## Post-transcriptional regulator ComN (comN) in Bacillus subtilis

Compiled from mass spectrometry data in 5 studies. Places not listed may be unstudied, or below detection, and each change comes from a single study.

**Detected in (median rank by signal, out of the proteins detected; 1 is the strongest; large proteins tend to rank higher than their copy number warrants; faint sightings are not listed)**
cultured cells | no. 750 of 1700 (4 studies, 560 to 1200)
pellicle biofilm | no. 1500 of 2500 (1 study)

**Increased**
3% ethanol (60 min) vs untreated, in stressosome deletion strain — Bacillus subtilis PY79 cells with clean deletion of rsbRA-rsbS and all other stressosome components — 1.5x (n=3)
3% ethanol (60 min) vs untreated, in rsbRA/rsbS stop-codon strain — Bacillus subtilis PY79 cells with stop codons in rsbRA and rsbS and deletion of other stressosome components — 1.6x (n=3)